## Nae1 (NEDD8-activating enzyme E1 regulatory subunit) in Rattus norvegicus

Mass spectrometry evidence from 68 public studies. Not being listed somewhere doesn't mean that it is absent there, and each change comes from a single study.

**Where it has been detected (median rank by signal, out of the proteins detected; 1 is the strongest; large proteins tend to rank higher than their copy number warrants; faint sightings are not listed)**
spermatids; rank 400 of 4200 (1 study)
spermatocytes; rank 460 of 4300 (1 study)
PC12 cells; rank 740 of 3600 (3 studies, 680 to 1900)
Sertoli cells; rank 940 of 4400 (1 study)
testis; rank 970 of 3000 (4 studies, 840 to 1200)
cultured neuronal cells; rank 1400 of 6300 (1 study)
primitive heart tube; rank 1600 of 7100 (1 study)
heart primordium; rank 1600 of 7200 (1 study)
oligodendrocyte precursor cells; rank 1200 of 3400 (1 study)
astrocytes; rank 1200 of 3700 (1 study)
RCS cells; rank 1200 of 3400 (1 study)
medial amygdala; rank 1500 of 4500 (1 study)
right atrium; rank 1700 of 5700 (1 study)
left atrium; rank 1700 of 5600 (1 study)
cortical neurons; rank 1600 of 4700 (1 study)
trigeminal ganglion; rank 1600 of 4800 (1 study)
left ventricle; rank 1800 of 5400 (1 study)
right ventricle; rank 1800 of 5300 (1 study)
INS-1 cells; rank 1800 of 5000 (1 study)
lung; rank 2200 of 7600 (2 studies, 2000 to 2400)
thymus; rank 1600 of 3800 (1 study)
INS-1E cells; rank 2600 of 10000 (1 study)
lateral septum; rank 1700 of 3800 (1 study)
nucleus accumbens; rank 2100 of 5900 (2 studies, 1900 to 2300)
skeletal muscle; rank 1600 of 3400 (1 study)
neurointermediate lobe of pituitary; rank 2400 of 7400 (2 studies, 2300 to 2500)
submandibular gland; rank 1900 of 4700 (1 study)
heart; rank 1900 of 4400 (7 studies, 1100 to 2900)
cardiomyocytes; rank 1900 of 4200 (2 studies, 1700 to 2100)
hippocampus; rank 2000 of 4600 (8 studies, middle half 1800 to 2400)
INS-1 832/13 cells; rank 1700 of 3200 (1 study)
kidney; rank 2500 of 7300 (3 studies, 2300 to 4200)
heart left ventricle; rank 1800 of 3300 (4 studies, 820 to 1900)
NR8383 cells; rank 2400 of 6000 (1 study)
frontal cortex; rank 2400 of 5800 (2 studies, 1600 to 3200)
neocortex; rank 1900 of 3300 (1 study)
spinal cord; rank 2500 of 5500 (4 studies, 1100 to 3200)
brain; rank 1900 of 3100 (6 studies, 1500 to 2300)
cerebellar white matter; rank 2500 of 4900 (1 study)
cerebellum molecular layer; rank 2700 of 5100 (1 study)
R28 cells; rank 2500 of 4200 (1 study)
glomerulus; rank 3000 of 6200 (1 study)
liver; rank 2400 of 3900 (6 studies, 1900 to 2800)
kidney tubules; rank 3300 of 5900 (1 study)
bone marrow mesenchymal stromal cells; rank 3900 of 7300 (1 study)

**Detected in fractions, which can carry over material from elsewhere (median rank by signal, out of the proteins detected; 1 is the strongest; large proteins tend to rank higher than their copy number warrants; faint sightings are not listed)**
INS-1E cells, cytoplasm; rank 1400 of 6800 (1 study)
frontal cortex, synaptosomes; rank 2000 of 6700 (1 study)

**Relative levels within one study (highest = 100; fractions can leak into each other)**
testis 100, skeletal muscle 37, kidney 28, lung 23
fractions of INS-1E cells: cytoplasm 100, whole 38, nucleus 2, membranes 2

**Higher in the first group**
membrane-enriched fraction of rat L6 myoblast cell line differentiated into myotubes; 1 day of differentiation vs undifferentiated myoblasts: 1.5× (n=3)
membrane-enriched fraction of rat L6 myoblast cell line differentiated into myotubes; 3 days of differentiation vs undifferentiated myoblasts: 1.5× (n=3)
membrane-enriched fraction of rat L6 myoblast cell line differentiated into myotubes; 7-day myotubes vs undifferentiated myoblasts: 1.4× (n=3)

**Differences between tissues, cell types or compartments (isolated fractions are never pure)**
Rattus norvegicus; brain vs liver: 2.2× higher (n=3)
Rattus norvegicus INS-1E cells; cytoplasm vs total lysate: 2× higher (n=3)
Rattus norvegicus INS-1E cells; membrane fraction vs total lysate: 26× lower (n=3)
Rattus norvegicus INS-1E cells; nucleus vs total lysate: 19× lower (n=3)
Rattus norvegicus; testis vs liver, both fresh frozen: 6.5× higher (n=4)
Rattus norvegicus; testis vs kidney: 3.7× higher (n=4)
Rattus norvegicus; testis vs liver: 3.9× higher (n=3)